**Effect of 0.2 mM sodium fluoride on the proteome of a Pseudomonas putida KT2440 crcB deletion strain (rows 1–174 of 348)**

Without the CrcB fluoride channel, P. putida becomes sensitive to sub-millimolar fluoride levels. A crcB deletion strain was grown with 0.2 mM sodium fluoride, a dose that doubles its lag phase, or without it, and harvested at the start of exponential growth for whole-cell proteomics.

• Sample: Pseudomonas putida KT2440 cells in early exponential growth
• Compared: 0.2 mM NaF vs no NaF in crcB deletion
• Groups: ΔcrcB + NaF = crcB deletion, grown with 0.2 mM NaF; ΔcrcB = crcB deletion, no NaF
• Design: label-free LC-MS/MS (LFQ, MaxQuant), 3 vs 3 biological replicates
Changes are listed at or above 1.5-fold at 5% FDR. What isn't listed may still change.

Of 2618 proteins compared, 235 were higher and 113 lower in “ΔcrcB + NaF” than in “ΔcrcB”.

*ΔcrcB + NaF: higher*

| symbol | protein name | fold change |
| --- | --- | --- |
| aroF-II | Phospho-2-dehydro-3-deoxyheptonate aldolase | 3900-fold |
| algD | GDP-mannose 6-dehydrogenase | 2600-fold |
| ilvA-I | L-threonine dehydratase | 420-fold |
| PP_4470 | Putative transcriptional regulator (Arc domain-containing) | 35-fold |
| asnB | Asparagine synthetase | 26-fold |
| pcaF-I | 3-oxoadipyl-CoA thiolase | 20-fold |
| PP_5700 | Ribosomal subunit interface protein | 19-fold |
| PP_0216 | Putative sensory box/GGDEF family protein | 17-fold |
| htrG | Putative signal transduction protein | 17-fold |
| PP_3824 | Lipoprotein | 13-fold |
| PP_3544 | Transcriptional regulator, GntR family | 12-fold |
| PP_4139 | Uncharacterized protein | 11-fold |
| PP_1503 | DUF4398 domain-containing protein | 10-fold |
| alg44 | Alginate biosynthesis protein Alg44 | 8.5-fold |
| pcaI | 3-oxoadipate CoA-transferase | 7.9-fold |
| moaB-II | Molybdenum cofactor biosynthesis protein B | 7.6-fold |
| PP_2170 | Chorismate mutase | 6.2-fold |
| algE | Alginate production protein AlgE | 6.2-fold |
| pcaJ | 3-oxoadipate CoA-transferase subunit B | 5.7-fold |
| PP_3097 | Type VI secretion system baseplate subunit TssF | 5.6-fold |
| PP_3639 | Alkylhydroperoxidase AhpD domain protein | 5.2-fold |
| PP_5661 | Putative lipoprotein | 5.1-fold |
| PP_3319 | Sensory box protein/GGDEF domain protein | 4.9-fold |
| ycfJ | Putative regulator of flagellation | 4.6-fold |
| PP_1834 | Uncharacterized protein | 4.5-fold |
| hemN | Coproporphyrinogen-III oxidase | 4.5-fold |
| PP_3148 | Putative Glutamine synthetase | 4.4-fold |
| PP_3757 | Chemotaxis protein CheY | 4.2-fold |
| PP_0085 | DUF883 domain-containing protein | 4.2-fold |
| PP_4548 | Putative Oxidoreductase | 4.2-fold |
| PP_3762 | Response regulator | 3.9-fold |
| PP_3637 | Putative Sulfonate ABC transporter, ATP-binding protein | 3.7-fold |
| PP_1737 | ABC transporter | 3.6-fold |
| puuD | Uricase/urate oxidase | 3.5-fold |
| PP_3100 | Type VI secretion protein | 3.5-fold |
| bolA | DNA-binding transcriptional dual regulator | 3.5-fold |
| ihfA | Integration host factor subunit alpha | 3.4-fold |
| PP_0333 | Zn_protease domain-containing protein | 3.3-fold |
| PP_3092 | DotU domain-containing protein | 3.3-fold |
| PP_2652 | Putative Hydratase/decarboxylase | 3.2-fold |
| flgM | Negative regulator of flagellin synthesis | 3.2-fold |
| PP_3411 | DUF1272 domain-containing protein | 3.2-fold |
| PP_1748 | Osmoprotectant NAGGN system M42 family peptidase | 3.1-fold |
| PP_3088 | ImpA_N domain-containing protein | 3-fold |
| sad-II | NAD+-dependent succinate semialdehyde dehydrogenase | 3-fold |
| PP_1309 | Z-ring associated protein G | 2.9-fold |
| PP_2922 | Urea amidolyase-related protein | 2.9-fold |
| PP_2275 | Uncharacterized protein | 2.9-fold |
| PP_1756 | DUF2059 domain-containing protein | 2.9-fold |
| gcvP1 | Glycine dehydrogenase (decarboxylating) 1 | 2.8-fold |
| PP_2990 | Transcriptional regulator, MerR family | 2.7-fold |
| algC | Phosphomannomutase/phosphoglucomutase | 2.7-fold |
| hom | Homoserine dehydrogenase | 2.7-fold |
| PP_3638 | Putative Acyl-CoA dehydrogenase | 2.7-fold |
| PP_5432 | DUF2789 domain-containing protein | 2.7-fold |
| PP_3171 | Bac_luciferase domain-containing protein | 2.7-fold |
| PP_2528 | O-acetylhomoserine (Thiol)-lyase | 2.7-fold |
| PP_1842 | Glutamine amidotransferase, class I | 2.6-fold |
| PP_4316 | D-isomer specific 2-hydroxyacid dehydrogenase family protein | 2.6-fold |
| PP_2059 | UPF0337 protein PP_2059 | 2.6-fold |
| PP_3546 | Histidine kinase | 2.6-fold |
| PP_3106 | Phage_base_V domain-containing protein | 2.6-fold |
| yiaD | OmpA/MotB domain-containing protein | 2.6-fold |
| PP_0182 | Uncharacterized protein | 2.5-fold |
| rppH | RNA pyrophosphohydrolase | 2.5-fold |
| PP_3484 | Response regulator receiver protein | 2.5-fold |
| ghrB | 2-ketoaldonate reductase / hydroxypyruvate/glyoxylate reductase | 2.4-fold |
| clpV | Protein ClpV1 | 2.4-fold |
| PP_3093 | Type VI secretion system baseplate subunit TssK | 2.4-fold |
| PP_3927 | Methyltransferase type 12 | 2.4-fold |
| PP_4920 | Putative Lipoprotein | 2.3-fold |
| PP_2181 | Transcriptional regulator, Cro/CI family | 2.3-fold |
| PP_2355 | Response regulator receiver protein | 2.3-fold |
| PP_1738 | Serine/threonine protein kinase | 2.3-fold |
| proC | Pyrroline-5-carboxylate reductase | 2.3-fold |
| mucB | Sigma factor AlgU regulatory protein MucB | 2.3-fold |
| PP_4468 | Transcriptional regulator, Cro/CI family | 2.3-fold |
| PP_3777 | Methyltranfer_dom domain-containing protein | 2.2-fold |
| fpr-I | Ferredoxin--NADP(+) reductase | 2.2-fold |
| PP_3094 | Type VI secretion system lipoprotein TssJ | 2.2-fold |
| PP_3636 | Putative Sulfonate ABC transporter, periplasmic sulfonate-binding protein | 2.2-fold |
| PP_2921 | AHS1 domain-containing protein | 2.1-fold |
| pcaB | 3-carboxy-cis,cis-muconate cycloisomerase | 2.1-fold |

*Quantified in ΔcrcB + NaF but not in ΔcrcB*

| gene | description | replicates detected |
| --- | --- | --- |
| algA | Alginate biosynthesis protein AlgA | 3/3 |
| algG | Mannuronan C5-epimerase | 3/3 |
| algF | Alginate biosynthesis protein AlgF | 3/3 |
| PP_4856 | Bacterioferritin | 3/3 |
| algK | Alginate biosynthesis protein AlgK | 3/3 |
| PP_1749 | GNAT family acetyltransferase | 3/3 |
| PP_2314 | Class I SAM-dependent methyltransferase | 3/3 |
| algX | Alginate biosynthesis protein AlgX | 3/3 |

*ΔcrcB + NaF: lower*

| gene name | protein name | fold change |
| --- | --- | --- |
| phhA | Phenylalanine-4-hydroxylase | 10-fold |
| mltD | Membrane-bound lytic murein transglycosylase D | 5.7-fold |
| PP_4293 | Nucleoside-specific outer membrane channel protein Tsx | 4.1-fold |
| PP_2995 | Putative DNA topology modulation kinase FlaR | 3.9-fold |
| PP_4849 | Putative DnaK protein | 2.8-fold |
| PP_5042 | Fe-S-oxidoreductase | 2.7-fold |
| PP_0551 | MORN domain protein | 2.4-fold |
| PP_1788 | Uncharacterized protein | 2.4-fold |
| flgH | Flagellar L-ring protein | 2.4-fold |
| flgE | Flagellar hook protein FlgE | 2.4-fold |
| fecA | Outer membrane ferric citrate porin | 2.4-fold |
| endA | Endonuclease I | 2.3-fold |
| gltP | Probable proton/glutamate-aspartate symporter | 2.3-fold |
| pvdJ | Non-ribosomal peptide synthetase (Subunit of ferribactin synthase) | 2.3-fold |
| PP_1691 | Glutamate synthase [NADPH] large chain | 2.3-fold |
| PP_4585 | RNA methyltransferase, TrmH family | 2.2-fold |
| PP_2420 | Outer membrane ferric siderophore receptor | 2.2-fold |
| ansA | Type 1 L-asparaginase | 2.1-fold |
| betB | Betaine aldehyde dehydrogenase | 2.1-fold |
| speC | Ornithine decarboxylase | 2.1-fold |
| PP_1932 | DUF2321 domain-containing protein | 2.1-fold |
| PP_4872 | UPF0313 protein PP_4872 | 2.1-fold |
| flgG | Flagellar basal-body rod protein FlgG | 2.1-fold |
| PP_0747 | Hypoxanthine-guanine phosphoribosyltransferase | 2-fold |
| PP_0748 | DUF6016 domain-containing protein | 2-fold |
| PP_0350 | Outer membrane ferrichrome-iron receptor | 2-fold |
| betA | Oxygen-dependent choline dehydrogenase | 2-fold |
| PP_0673 | Uncharacterized protein | 2-fold |
| ibpA | Small heat shock protein IbpA | 1.9-fold |
| fliC | Flagellin | 1.9-fold |
| PP_4587 | UPF0260 protein PP_4587 | 1.9-fold |
| PP_4377 | Putative Flagellin FlaG | 1.9-fold |
| rimO | Ribosomal protein uS12 methylthiotransferase RimO | 1.9-fold |
| nrdB | Ribonucleoside-diphosphate reductase subunit beta | 1.9-fold |
| pvdA | L-ornithine 5-monooxygenase | 1.9-fold |
| PP_2359 | Putative Type 1 pili subunit CsuA/B protein | 1.9-fold |
| PP_2220 | C4-type zinc finger protein, DksA/TraR family | 1.9-fold |
| lpxH | UDP-2,3-diacylglucosamine hydrolase | 1.9-fold |
| rlmAA | 23S rRNA m1G745 methyltransferase | 1.9-fold |
| trmA | tRNA/tmRNA (uracil-C(5))-methyltransferase | 1.8-fold |
| recF | DNA replication and repair protein RecF | 1.8-fold |
| ybiT | Putative ATP-binding component of a transport system | 1.8-fold |
| pyrH | Uridylate kinase | 1.8-fold |
| PP_5495 | Uncharacterized protein | 1.8-fold |
| creA | Creatinase | 1.8-fold |
| cobH | Precorrin-8X methylmutase | 1.8-fold |
| PP_2257 | Putative aerotaxis receptor | 1.8-fold |
| pvdO | Pyoverdine biosynthesis related protein | 1.7-fold |
| flgL | Flagellar hook-associated protein FlgL | 1.7-fold |
| PP_2027 | DUF7939 domain-containing protein | 1.7-fold |
| ribB | 3,4-dihydroxy-2-butanone 4-phosphate synthase | 1.7-fold |
| PP_2195 | Putrescine-binding periplasmic protein | 1.7-fold |
| PP_1979 | Putative Hydrolase | 1.7-fold |
| rlmN | Dual-specificity RNA methyltransferase RlmN | 1.7-fold |
| PP_2258 | Sensory box protein | 1.7-fold |
| truB | tRNA pseudouridine synthase B | 1.7-fold |
| glaH | Glutarate 2-hydroxylase | 1.7-fold |
| PP_3403 | Putative Quercetin 2,3-dioxygenase | 1.7-fold |
| PP_5643 | Uncharacterized protein | 1.7-fold |
| tsaD | tRNA N6-adenosine threonylcarbamoyltransferase | 1.7-fold |
| PP_1847 | Putative TonB-dependent ferric siderophore receptor | 1.7-fold |
| typA | 50S ribosomal subunit assembly factor BipA | 1.7-fold |
| pyrG | CTP synthase | 1.7-fold |
| PP_4173 | Histidine kinase | 1.6-fold |
| PP_2297 | Putative integrative genetic element Ppu40, integrase | 1.6-fold |
| pabC | 4-amino-4-deoxychorismate lyase | 1.6-fold |
| hslU | ATP-dependent protease ATPase subunit HslU | 1.6-fold |
| ttuD | Putative hydroxypyruvate reductase | 1.6-fold |
| speA | Biosynthetic arginine decarboxylase | 1.6-fold |
| der | GTPase Der | 1.6-fold |
| flgI | Flagellar P-ring protein | 1.6-fold |
| xpt | Xanthine phosphoribosyltransferase | 1.6-fold |
| deaD | ATP-dependent RNA helicase DeaD | 1.6-fold |
| mnmC | tRNA 5-methylaminomethyl-2-thiouridine biosynthesis bifunctional protein MnmC | 1.6-fold |
| PP_1153 | Putative lipoprotein | 1.6-fold |
| PP_3014 | Lipoprotein | 1.6-fold |
| fabZ | 3-hydroxyacyl-[acyl-carrier-protein] dehydratase FabZ | 1.6-fold |
| PP_4017 | JmjC domain-containing protein | 1.6-fold |
| PP_2141 | Uncharacterized protein | 1.6-fold |
| PP_1760 | ABC transporter, ATP-binding protein | 1.6-fold |
| rlmL | Ribosomal RNA large subunit methyltransferase K/L | 1.6-fold |
| upp | Uracil phosphoribosyltransferase | 1.6-fold |
| PP_1631 | AMP nucleosidase | 1.6-fold |

Nearly the whole alginate biosynthesis machinery is induced: AlgD rises strongly, and AlgA, AlgG, AlgF, AlgK and AlgX are detected only with fluoride, alongside Alg44 and AlgE. IlvA-I, asparagine synthetase AsnB and 3-oxoadipate pathway enzymes also rise, while flagellar proteins, siderophore and ferric citrate receptors, and BetA/BetB fall. The largest folds reflect proteins barely detected in untreated cells.